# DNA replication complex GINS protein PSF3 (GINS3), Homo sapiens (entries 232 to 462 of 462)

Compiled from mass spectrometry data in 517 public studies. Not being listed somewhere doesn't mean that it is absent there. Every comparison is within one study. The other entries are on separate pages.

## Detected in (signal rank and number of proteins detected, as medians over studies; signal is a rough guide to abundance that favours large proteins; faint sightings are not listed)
leukemic stem/progenitor cells	rank 4000 of 7800 (1 study)
MEG-01 cells	rank 3900 of 7400 (1 study)
SK-MEL-2 cells	rank 3700 of 6600 (1 study)
WM239A cells	rank 3900 of 7200 (1 study)
medulloblastoma tumor	rank 4200 of 8300 (1 study)
PC-3 cells	rank 4000 of 7500 (4 studies, 2900 to 5000)
LS180 cells	rank 4800 of 11000 (1 study)
iPSC-derived neuronal cells	rank 4100 of 7600 (1 study)
A375R cells	rank 3500 of 5600 (1 study)
PANC-1 cells	rank 4100 of 7800 (3 studies, 3800 to 5100)
RPMI-8226 cells	rank 3700 of 6200 (2 studies, 3200 to 4200)
BT-20 cells	rank 3600 of 6000 (2 studies, 2300 to 5000)
fibroblasts	rank 4100 of 7500 (2 studies, 3500 to 4600)
KMS-34 cells	rank 3200 of 4700 (1 study)
SW1990 cells	rank 4000 of 7000 (1 study)
MDA-MB-468 cells	rank 3900 of 6700 (3 studies, 3700 to 4300)
JeKo-1 cells	rank 3600 of 5500 (1 study)
NT2-D1 cells	rank 3400 of 4800 (1 study)
MM.1S cells	rank 3900 of 6400 (6 studies, 2000 to 4800)
LPS141 cells	rank 4000 of 6600 (1 study)
medulloblastoma	rank 4300 of 7700 (2 studies, 4200 to 4400)
BE(2)-C cells	rank 4200 of 7400 (1 study)
A-498 cells	rank 4200 of 7400 (1 study)
AML blasts	rank 3500 of 5000 (1 study)
KBM-7 cells	rank 4300 of 7500 (1 study)
brain organoids (Homo sapiens with Oropouche virus)	rank 3600 of 5200 (1 study)
gastric cancer cell lines	rank 4300 of 7500 (1 study)
HFFF-TERT fibroblasts (Homo sapiens with Vaccinia virus)	rank 4200 of 6900 (2 studies, 3700 to 4700)
SU.86.86 cells	rank 4500 of 7900 (1 study)
mammary xenograft tumor (Homo sapiens with Mus musculus)	rank 4500 of 8100 (1 study)
differentiated neural progenitor cells	rank 3900 of 5900 (1 study)
PEO1 cells	rank 4000 of 6300 (1 study)
colon organoids	rank 4200 of 6800 (1 study)
OVCAR-3 cells	rank 4700 of 8700 (2 studies, 4400 to 5000)
HFFF-TERT fibroblasts	rank 4200 of 6900 (2 studies, 3800 to 4600)
SUM159PT cells	rank 3800 of 5600 (5 studies, 3400 to 4200)
cultured cancer cells	rank 4700 of 8300 (1 study)
HaCaT cells (Homo sapiens with Human alphaherpesvirus 1)	rank 3900 of 5800 (1 study)
pelvis	rank 3800 of 5400 (1 study)
LNCaP AI cells	rank 4200 of 6700 (1 study)
Merkel cell carcinoma xenograft tumor (Homo sapiens with Mus musculus)	rank 5300 of 11000 (1 study)
MCF7 and T47D cells	rank 4500 of 7400 (1 study)
HCCLM3 cells	rank 4000 of 5800 (1 study)
IMR-90 cells	rank 4500 of 7500 (1 study)
vertebra	rank 4000 of 5700 (1 study)
MCF10A cells	rank 4800 of 8400 (2 studies, 3700 to 5800)
renal proximal tubular epithelial cells (Homo sapiens with BK polyomavirus)	rank 4600 of 7500 (1 study)
Calu-3 cells (Homo sapiens with Severe acute respiratory syndrome coronavirus 2)	rank 4500 of 7400 (2 studies, 4200 to 4800)
fibroblasts (Homo sapiens with Murine respirovirus)	rank 4500 of 7300 (1 study)
KM12 cells	rank 4300 of 6700 (1 study)
renal proximal tubular epithelial cells	rank 4600 of 7500 (1 study)
A673 cells	rank 4200 of 6300 (1 study)
COR-L24 cells	rank 4900 of 8500 (1 study)
CD34+ hematopoietic stem/progenitor cells	rank 4500 of 7000 (1 study)
foreskin fibroblasts	rank 4600 of 7200 (1 study)
SaOS-2 cells	rank 4500 of 7000 (1 study)
brain endothelial cells	rank 5200 of 8500 (1 study)
Ewing sarcoma cells	rank 4800 of 7300 (1 study)
AsPC-1 cells	rank 4600 of 6700 (1 study)
NCI-H929 cells	rank 5200 of 8500 (1 study)
Calu-3 cells	rank 5000 of 7400 (1 study)
urothelial cells (Homo sapiens with BK polyomavirus)	rank 5100 of 7500 (1 study)
ovarian tumor	rank 5000 of 7300 (1 study)
urothelial cells	rank 5100 of 7500 (1 study)
aortic endothelial cells	rank 5500 of 8600 (1 study)
SW1463 cells	rank 5700 of 8600 (1 study)
lentoid bodies	rank 5700 of 8700 (1 study)
D283 Med cells	rank 6200 of 9600 (1 study)
trophectoderm-like cells	rank 5900 of 8600 (1 study)

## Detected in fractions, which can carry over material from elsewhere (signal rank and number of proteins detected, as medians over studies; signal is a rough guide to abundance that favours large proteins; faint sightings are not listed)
U2OS cells, nucleus	rank 750 of 3100 (1 study)
naive pluripotent stem cells, chromatin	rank 1100 of 5600 (1 study)
fibroblasts, cytosol	rank 1300 of 6100 (1 study)
fibroblasts, cytosol (Homo sapiens with Murine respirovirus)	rank 1300 of 5900 (1 study)
LS1034 cells, culture medium	rank 1400 of 5700 (1 study)

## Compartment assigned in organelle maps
cytosol (UniProt gives nucleus and chromosome)	U2OS cells, Flp-In 293 cells, HEK293 cells, SGBS preadipocytes, CFBE41o- cells
cytosol, including cytoskeleton (UniProt gives nucleus and chromosome)	HCC827 cells, NCI-H322 cells

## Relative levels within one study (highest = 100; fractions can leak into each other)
haematopoietic and lymphoid cancer cell lines 100, bone cancer cell lines 52, esophagus cancer cell lines 46, endometrium cancer cell lines 44, down to pleura cancer cell lines 18
SUM149PT cells 100, HCC38 cells 85, MCF7 cells 72, HCC1143 cells 71, down to HCC1419 cells 36
HCC1937 cells 100, BT-549 cells 69, MDA-MB-453 cells 57, MDA-MB-468 cells 57, down to MDA-MB-231 cells 39
embryoid bodies 100, induced pluripotent stem cells 76, foreskin fibroblasts 30
RKO cells 100, induced pluripotent stem cells 88, HT-29 cells 44
embryonic stem cells 100, embryoid bodies 83, foreskin fibroblasts 41
embryonic stem cells 100, embryoid bodies 83, foreskin fibroblasts 49
RS4;11 cells 100, PL-21 cells 79, KG-1a cells 64, SD-1 cells 61, down to ME-1 cells 26
SH-4 cells 100, RPMI-7951 cells 57, SK-MEL-1 cells 46, A375 cells 44, down to G-361 cells 23
KYSE-270 cells 100, SU.86.86 cells 37, COR-L24 cells 33, TT cells 4
HEK293T cells 100, Jurkat cells 83, SK-N-AS cells 33, CAL-33 cells 32
U2OS cells 100, RPE1 cells 57, HEK293T cells 53, HCT116 cells 36
PH5CH hepatocytes 100, HLE cells 98, Huh7 cells 38, HLF cells 38, down to PLC/PRF/5 cells 7
Jurkat cells 100, BLM cells 75, A431 cells 74, NCI-H1975 cells 64, down to MCF7 cells 37
MIA PaCa-2 cells 100, HPAC cells 55, SW1990 cells 42, PANC-1 cells 38, down to Panc 10.05 cells 26
PH5CM-LTb1 cells 100, PH5CH-LTm cells 100, PH5CH cells 80, HLE cells 79, down to PLC/PRF/5 cells 5
JHOC-5 cells 100, A2780 cells 86, IGROV1 cells 82, ES-2 cells 72, down to KURAMOCHI cells 13
fractions of neural stem cells: cytosol 100, whole 80, nucleus 20

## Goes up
22Rv1 prostate cancer cells vs benign RWPE-1 cells, both in MEM, in human 22Rv1 prostate cancer cells vs human RWPE-1 benign prostate epithelial cells: 3.3-fold (n=3)
adrenocortical tumour vs normal adrenal tissue, in adrenal gland tissue from children: 4-fold (n=32)
EBV infection (2 days) vs uninfected, in primary B cells isolated from human peripheral blood and cultured: 2-fold (n=3)
EBV infection (4 days) vs uninfected, in primary B cells isolated from human peripheral blood and cultured: 33-fold (n=3)
EBV infection (7 days) vs uninfected, in primary B cells isolated from human peripheral blood and cultured: 33-fold (n=3)
EBV infection (14 days) vs uninfected, in primary B cells isolated from human peripheral blood and cultured: 23-fold (n=3)
EBV infection (28 days) vs uninfected, in primary B cells isolated from human peripheral blood and cultured: 17-fold (n=3)
15 h (M/early G1) vs 0 h after release from palbociclib arrest, in human hTERT-RPE-1 cells synchronised with palbociclib: 1.3-fold (n=2)
iPSC 201B7 vs parental dermal fibroblasts, in human induced pluripotent stem cells 201B7 vs human dermal fibroblasts HDF1388 in culture: 20-fold (n=3)
JC polyomavirus infection (day 21) vs mock infection, in small extracellular vesicles from the supernatant of human iPSC-derived astrocytes: quantified only in JCPyV D21 (n=4)
JC polyomavirus infection (day 28) vs mock infection, in small extracellular vesicles from the supernatant of human iPSC-derived astrocytes: quantified only in JCPyV D28 (n=4)
passage 0 vs day 17 of differentiation, in human induced pluripotent stem cells differentiated into keratinocytes in culture: 1.7-fold (n=5)
chronic BRAF-inhibitor resistant vs parental, both DMSO-treated, in human K029A melanoma cells: 1.7-fold (n=3)
HOTAIRM1 shRNA knockdown vs non-target shRNA, in human LN-229 glioblastoma cells stably expressing shRNA: 1.6-fold (n=4)
LNCaP prostate cancer cells vs benign RWPE-1 cells, both in MEM, in human LNCaP prostate cancer cells vs human RWPE-1 benign prostate epithelial cells: 2.6-fold (n=3)
squamous cell carcinoma vs adenocarcinoma, in early-stage non-small cell lung cancer tumours: 1.5-fold (n=32)
large cell carcinoma vs adenocarcinoma, in early-stage non-small cell lung cancer tumours: 1.3-fold (n=22)
large cell neuroendocrine carcinoma vs adenocarcinoma, in early-stage non-small cell lung cancer tumours: 1.8-fold (n=10)
500 nM brequinar (7 days) vs DMSO, in human PaTu-8902 pancreatic cancer cells: 1.5-fold (n=3)
5 uM brequinar (7 days) vs DMSO, in human PaTu-8902 pancreatic cancer cells: 2.2-fold (n=3)
fragile X syndrome vs control, in neurons differentiated from human pluripotent stem cells: 2.2-fold (n=4)
10 µM L41 (72 h) vs untreated, in human U251 glioblastoma cells: 1.6-fold (n=3)
10 µM ALGERNON (72 h) vs untreated, in human U251 glioblastoma cells: 1.5-fold (n=3)

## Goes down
6 Gy irradiation (48 h) vs untreated, in PBRM1 knockout cells, in human 1BR3-hTERT immortalized fibroblasts: 3.6-fold (n=2)
PeS-9 (4 µM, 48 h) vs DMSO vehicle, in human 22Rv1 prostate cancer cells: 1.7-fold (n=3)
CR-1-31-B (10 nM, 36 h) vs DMSO, in human A375 melanoma cells: 1.9-fold (n=4)
gefitinib (48 h) vs untreated, both with control siRNA, in human A431 epidermoid carcinoma cells: 1.3-fold (n=3)
bleomycin (60 ug/mL, 72 h) vs DMSO control, in human A549 lung adenocarcinoma cells: 13-fold (n=5)
dexamethasone (1 µM, 48 h) vs untreated, in human A549 lung adenocarcinoma cells: 1.8-fold (n=4)
cisplatin vs dimethylformamide vehicle, in human A549 lung carcinoma cells: 2.1-fold (n=5)
4 Gy ionizing radiation vs unirradiated, both control siRNA, in human A549 lung carcinoma cells: 2.2-fold (n=3)
4 Gy ionizing radiation vs unirradiated, both PRDX6 knockdown, in human A549 lung carcinoma cells: 2.1-fold (n=3)
20 µM E2 vs untreated, in human BT474 breast cancer cells: 1.8-fold (n=4)
tazemetostat vs DMSO, wild-type HIV-1 infection, in human CD4+ T cells infected in vitro with wild-type HIV-1: 1.7-fold (n=6)
doxycycline-induced EWSR1-ERG knockdown vs untreated, in human CHLA-25 Ewing sarcoma cells with doxycycline-inducible EWSR1-ERG shRNA: 2.5-fold (n=3)
differentiated cells vs stem cells, in differentiated epithelial cells of human colon organoids grown in vitro vs stem cells of human colon organoids grown in vitro: 1.6-fold (n=3)
cortical organoids (IDMA medium) vs undifferentiated iPSCs, in 10-week cortical organoids differentiated from human induced pluripotent stem cells vs human induced pluripotent stem cells (UCLiOO017-A-1 line): quantified only in iPSC (n=3)
14 days of differentiation (PBS) vs undifferentiated, in human neural stem cells differentiated in culture for 14 days vs human neural stem cells in culture: 2-fold (n=3)
orthochromatic stage vs polychromatophilic stage, in FACS-sorted erythroid cells from in vitro differentiation of human CD34+ hematopoietic stem and progenitor cells: 1.5-fold (n=4)
doxycycline-induced EWSR1-FLI1 knockdown vs untreated, in human EW-22 Ewing sarcoma cells with doxycycline-inducible EWSR1-FLI1 shRNA: 2.1-fold (n=3)
doxycycline-induced EWSR1-ERG knockdown vs untreated, in human EW-3 Ewing sarcoma cells with doxycycline-inducible EWSR1-ERG shRNA: 1.6-fold (n=3)
differentiated glioma cells vs glioma stem-like cells, in conditioned medium of patient-derived human glioblastoma cell lines MGG4, MGG6 and MGG8: 4-fold (n=3)
YRDC knockdown vs control knockdown, both in high threonine medium, in human GSC456 glioblastoma stem cells: 1.4-fold (n=4)
gefitinib-resistant HCC827/GR vs parental HCC827, in human HCC827 lung adenocarcinoma cells: 1.8-fold (n=3)
TGFB1 (10 ng/mL, 48 h) vs untreated, in human HCCLM3 hepatocellular carcinoma cells: 1.7-fold (n=3)
miR-34a vs negative control siRNA, in human HEK293T cells: 1.4-fold (n=5)
abasic-modified miR-34a vs negative control siRNA, in human HEK293T cells: 1.4-fold (n=5)
MG132 vs DMSO in complete medium, in human HEK293T cells: 1.5-fold (n=4)
narciclasine (24 h) vs DMSO, in human HMC3 microglial cells: 1.5-fold (n=3)
PHD2 and GSTP1 double knockout vs control, in human HT29 colorectal cancer cells: 2.4-fold (n=3)
replicative senescent vs proliferative, both ATP-supplemented, in NP-40-insoluble fraction of human IMR90 lung fibroblasts: 2.5-fold (n=4)
replicative senescent vs proliferative, in NP-40-soluble fraction of human IMR90 lung fibroblasts: 3.5-fold (n=4)
replicative senescent vs proliferative, both ATP-supplemented, in NP-40-soluble fraction of human IMR90 lung fibroblasts: 3.3-fold (n=4)
replicative senescent vs proliferative, in total lysate of human IMR90 lung fibroblasts: 2.8-fold (n=4)
Inflachromene (5 days) vs untreated, in proliferative early-passage human IMR90 lung fibroblasts: quantified only in untreated (n=3)
serum starvation (0.01% FBS, 1 day) vs complete medium, in proliferative early-passage human IMR90 lung fibroblasts: 11-fold (n=3)
hydrogen peroxide (2 h, lysed 24 h later) vs untreated, in proliferative early-passage human IMR90 lung fibroblasts: 1.5-fold (n=3)
replicative senescence vs proliferative cells, in human IMR90 lung fibroblasts: 1.8-fold (n=4)
replicative senescence vs proliferative, in human IMR90 lung fibroblasts: 1.6-fold (n=4)
replicative senescence vs proliferative, both treated with 8 uM Bortezomib for 4 h, in human IMR90 lung fibroblasts: 1.6-fold (n=4)
induced hepatocytes vs iPSCs, both control, in induced hepatocytes differentiated from human iPSCs in culture vs human induced pluripotent stem cells: quantified only in iPSC control (n=5)
Ngn2-induced neurons (18 days) vs hiPSCs, in human hiPSC-derived Ngn2-induced neurons vs human hiPSCs: 10-fold (n=2)
day 12 vs day 0 of neuronal differentiation, in H9 human embryonic stem cells differentiating into induced neurons by NGN2 induction: 1.5-fold (n=2)
9 days of differentiation vs undifferentiated iPSCs, in human iPSC-derived NGN2-induced glial-free excitatory neurons (igNeurons) differentiated from iPSCs: 650-fold (n=3)
day 40 neurons vs undifferentiated iPSCs, in human iPSC-derived NGN2-induced glial-free excitatory neurons (igNeurons) differentiated from iPSCs: quantified only in iPSC day 0 (n=3)
day 7 of neuronal induction vs undifferentiated iPSCs, in human iPSC-derived cells carrying doxycycline-inducible NGN2, cultured feeder-free: 18-fold (n=3)
day 14 of neuronal induction vs undifferentiated iPSCs, in human iPSC-derived cells carrying doxycycline-inducible NGN2, cultured feeder-free: 4.2-fold (n=3)
day 60 vs day 5 of maturation, wild type, in human iPSC-derived cardiomyocytes: quantified only in WT day 5 (n=3)
day 60 vs day 5 of maturation, cTnC D65A mutant, in human iPSC-derived cardiomyocytes: 6.1-fold (n=3)
day 17 of differentiation vs day 0, in human induced pluripotent stem cells differentiated into keratinocytes in culture: 4-fold (n=5)
day 7 of neuronal differentiation vs undifferentiated iPSCs, in human KOLF2.1J iPSCs differentiated into neurons in culture: 66-fold (n=5)
day 5 vs day 0 of doxycycline-induced NGN3 differentiation, in human NGN3-inducible iPSC-derived neurons (NGN3m line) differentiated in culture: quantified only in Day 0 (n=3)
day 5 vs day 3 of doxycycline-induced NGN3 differentiation, in human NGN3-inducible iPSC-derived neurons (NGN3m line) differentiated in culture: quantified only in Day 3 (n=3)
day 4 of differentiation vs day 0 iPSCs, in human Ff-I01 iPSCs differentiated into hepatocyte-like cells in 2D culture: 1.5-fold (n=2)
day 7 of differentiation vs day 0 iPSCs, in human Ff-I01 iPSCs differentiated into hepatocyte-like cells in 2D culture: 2.8-fold (n=3)
day 9 of differentiation vs day 0 iPSCs, in human Ff-I01 iPSCs differentiated into hepatocyte-like cells in 2D culture: 3.1-fold (n=3)
day 11 of differentiation vs day 0 iPSCs, in human Ff-I01 iPSCs differentiated into hepatocyte-like cells in 2D culture: 5.4-fold (n=3); this study has 3 more such comparisons
basal-out suspension culture vs Matrigel culture, both in differentiation medium for 6 days, in human jejunal enteroids derived from adult stem cells: 2.1-fold (n=4)
apical-out suspension culture vs Matrigel culture, both in differentiation medium for 6 days, in human jejunal enteroids derived from adult stem cells: quantified only in Matrigel enteroids (n=4)
pitavastatin (24 h) vs DMSO, in BRAF-inhibitor resistant cells, in human K029A melanoma cells: 1.3-fold (n=3)
PMA vs untreated, in SNORD91A-inactivated cells, in human K562 cells with SNORD91A gene inactivated: 1.9-fold (n=4)
10 nM R1881 vs ethanol vehicle, in human LNCaP cells grown in charcoal-stripped serum medium: 7.2-fold (n=3)
day 15 of differentiation vs day 0, wild type, in human LUHMES cells differentiated towards neurons in culture: 3.3-fold (n=3)
TGF-β1 (10 days) vs untreated, in human MCF10A cells: 1.4-fold (n=2)
STARD7 shRNA knockdown vs control shRNA, in human MCF7 breast cancer cells: 2.2-fold (n=3)
palbociclib (7 days) vs DMSO, in serum-containing medium, in human MDA-MB-231 breast cancer cells: 3.1-fold (n=2)
palbociclib (7 days) vs DMSO, serum-free medium for the last 24 h, in human MDA-MB-231 breast cancer cells: 3.1-fold (n=3)
doxycycline-induced CTTN knockdown vs uninduced, in Mel-167 circulating melanoma tumor cell line with doxycycline-inducible CTTN shRNA: 3.6-fold (n=3)
doxycycline-induced EWSR1-FLI1 knockdown vs untreated, in human MHH-ES-1 Ewing sarcoma cells with doxycycline-inducible EWSR1-FLI1 shRNA: 5.1-fold (n=3)
JPH203 vs untreated, in human MIA PaCa-2 pancreatic cancer cells: 1.4-fold (n=3)
palbociclib (24 h) vs DMSO, in human MM.1S multiple myeloma cells: 1.4-fold (n=2)
PMA vs untreated, in human MO3.13 oligodendroglial cell line: 1.7-fold (n=3)
100 nM crenolanib vs DMSO control, in human MOLM-14 acute myeloid leukemia cells: 1.4-fold (n=3)
crenolanib plus HPI-1 combination vs DMSO control, in human MOLM-14 acute myeloid leukemia cells: 1.6-fold (n=3)
doxycycline-induced CDS2 knockout vs DMSO vehicle, in human OMM2.5 uveal melanoma cells expressing Cas9 with a doxycycline-inducible CDS2 sgRNA: 2.3-fold (n=3)
re-adherent cells vs spheroids, in human epithelial ovarian cancer cells: 1.3-fold (n=3)
RMC-7977 (168 h) vs DMSO, in human PANC-1 pancreatic cancer cells: 1.8-fold (n=3)
sotorasib (5 days) vs DMSO, in human pancreatic ductal adenocarcinoma cells: 1.6-fold (n=3)
day 59 duct-like organoids vs day 13 pancreatic progenitors, in pancreatic cells differentiated in vitro from human embryonic stem cell line HUES8: 2.2-fold (n=3)
compound T (48 h) vs DMSO, in human PC3 cells: 2.2-fold (n=3)
β-boswellic acid (50 µM, 48 h) vs untreated, in human PC-3 prostate cancer cells: 2-fold (n=3)
doxycycline-induced EWSR1-FLI1 knockdown vs untreated, in human RD-ES Ewing sarcoma cells with doxycycline-inducible EWSR1-FLI1 shRNA: 2.2-fold (n=3)
day 3 vs day 0 of neuronal induction, 2D culture, in human ReNcell neural stem cells differentiated into neurons: 2.7-fold (n=2)
day 8 vs day 0 of neuronal induction, 2D culture, in human ReNcell neural stem cells differentiated into neurons: 5.3-fold (n=2)
day 18 vs day 0 of neuronal induction, 2D culture, in human ReNcell neural stem cells differentiated into neurons: 3.4-fold (n=2)
day 3 vs day 0 of neuronal induction, 3D culture, in human ReNcell neural stem cells differentiated into neurons: 2.1-fold (n=2); this study has 2 more such comparisons
FT671 vs DMSO, undifferentiated, in human SH-SY5Y neuroblastoma cells: 1.7-fold (n=3)
retinoic acid in 10% FBS for 6 days vs undifferentiated, in human SH-SY5Y neuroblastoma cells: 1.9-fold (n=3)
retinoic acid then retinoic acid plus TPA in 10% FBS for 6 days vs undifferentiated, in human SH-SY5Y neuroblastoma cells: 2.1-fold (n=3)
differentiation for 10 days vs undifferentiated, wild type, in human SH-SY5Y neuroblastoma cells: quantified only in WT undifferentiated (n=3)
MZ1-resistant vs parental, in human SUM159 breast cancer cells: 1.7-fold (n=4)
Pladienolide B (1.5 nM, 48 h) vs untreated, in human SW620 colorectal adenocarcinoma cells: 1.4-fold (n=3)
day 60 vs day 40, in intact dorsal forebrain-enriched telencephalic organoids grown from human H9 embryonic stem cells: 1.6-fold (n=3)
day 90 vs day 60, in intact dorsal forebrain-enriched telencephalic organoids grown from human H9 embryonic stem cells: 2.2-fold (n=3)
20 nm ammonium gold nanoparticles (15 µg/mL, 24 h) vs untreated, in undifferentiated human THP-1 monocytic cells: 2.2-fold (n=3)
Nutlin-3a (24 h) vs DMSO, in RFX7 knock-out cells, in human U2OS osteosarcoma cells: 1.7-fold (n=10)
1 mM glyoxal (48 h) vs untreated, in primary human umbilical vein endothelial cells (HUVEC): 2.2-fold (n=4)

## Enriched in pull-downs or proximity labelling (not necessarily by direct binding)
FLAG-USP19 pull-down vs FLAG-MXRA8 pull-down, in anti-FLAG pull-downs from human HEK293T cells: 4.6-fold (n=4)
PARP1-GFP pull-down vs GFP alone, unirradiated, in anti-GFP pull-downs from human U2OS (FRT) cells expressing GFP-tagged proteins: quantified only in PARP1 (n=4)

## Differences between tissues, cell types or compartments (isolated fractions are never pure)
immune-enriched vs tumor-enriched cellular neighborhood, in archival FFPE triple-negative breast cancer tissue, laser-microdissected cellular neighborhoods: 3.2-fold higher (n=4)
cancer-associated fibroblasts vs cancer cell lines, in Homo sapiens: 2.7-fold lower (n=3)
fibroblasts vs iPSCs, in Homo sapiens: 2.5-fold lower (n=3)
foreskin fibroblasts vs H9 embryonic stem cells, in Homo sapiens: 2.4-fold lower (n=3)
foreskin fibroblasts vs HS980 embryonic stem cells, in Homo sapiens: 2-fold lower (n=3)
immortalized HCMEC/D3 cells vs primary HBMVEC, in Homo sapiens: 1.7-fold higher (n=3)
HCT116 vs HCT15 cells, both with BSA vehicle, in Homo sapiens: 1.5-fold lower (n=6)
nuclear fraction vs cytoplasmic fraction, in Homo sapiens HEK293F cells: 1.8-fold higher (n=4)
HepG2 cells vs PH5CH hepatocytes, in Homo sapiens: 5.4-fold lower (n=3)
HT-29 cells vs iPSCs, in Homo sapiens: 2-fold lower (n=3)
nucleus vs whole cell input, in human neural stem cells: 3.4-fold lower (n=4)
nucleus vs cytosol, in human neural stem cells: 4.3-fold lower (n=4)
hSYN1::dTomato+ neurons vs SOX2::EGFP+ progenitors at day 40, in Homo sapiens: 4.2-fold lower (n=3)
hSYN1::dTomato+ neurons vs SOX2::EGFP+ progenitors at day 60, in Homo sapiens: 3.7-fold lower (n=3)
hSYN1::dTomato+ neurons vs SOX2::EGFP+ progenitors at day 90, in Homo sapiens: 3.2-fold lower (n=3)
hSYN1::dTomato+ neurons vs SOX2::EGFP+ progenitors at day 120, in Homo sapiens: 2.8-fold lower (n=3)
PC3 vs 22RV1 cells, both vehicle controls in full medium, in Homo sapiens: 5.4-fold lower (n=2)

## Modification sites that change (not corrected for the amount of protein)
K207 acetylation (Q9BRX5): MS-275 (3 µM, 24 h) vs untreated, in human HAP1 cells: 1.6-fold higher (n=3)